## Free amino acids in mouse Atg7-deficient AGY571 B cell lymphoma cells

AGY571 is a B cell lymphoma line from Eμ-Myc mice in which Atg7 was deleted in B cells by CD19-Cre. ATG7 is the E1-like enzyme needed for LC3 lipidation and autophagosome formation, so these cells lack canonical autophagy. The cells carry rtTA and a doxycycline-inducible construct but here received only the water vehicle for 48 hours, so no transgene was induced. Cell pellets were analysed by targeted LC-MS/MS for amino acids.

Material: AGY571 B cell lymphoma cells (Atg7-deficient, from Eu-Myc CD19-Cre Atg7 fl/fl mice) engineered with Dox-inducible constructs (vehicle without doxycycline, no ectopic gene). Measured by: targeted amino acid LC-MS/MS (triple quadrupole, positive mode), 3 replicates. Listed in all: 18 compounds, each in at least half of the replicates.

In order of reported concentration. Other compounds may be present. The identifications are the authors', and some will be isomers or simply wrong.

| name | seen in |
| --- | --- |
| Glutamic acid | 3/3 |
| Glutamine | 3/3 |
| Alanine | 3/3 |
| Glycine | 3/3 |
| Proline | 3/3 |
| Threonine | 3/3 |
| Aspartic acid | 3/3 |
| Serine | 3/3 |
| Lysine | 2/3 |
| Valine | 2/3 |
| Tyrosine | 3/3 |
| Leucine | 3/3 |
| Isoleucine | 3/3 |
| Asparagine | 3/3 |
| Phenylalanine | 3/3 |
| Arginine | 3/3 |
| Histidine | 3/3 |
| Tryptophan | 3/3 |

Glutamate and glutamine lead the panel by a wide margin, which fits their central roles in nitrogen handling and in feeding the TCA cycle in proliferating, MYC-driven cells. Alanine, glycine and proline follow, while the essential aromatic amino acids tryptophan and phenylalanine, along with histidine, are among the lowest. Cysteine and methionine were not part of the panel.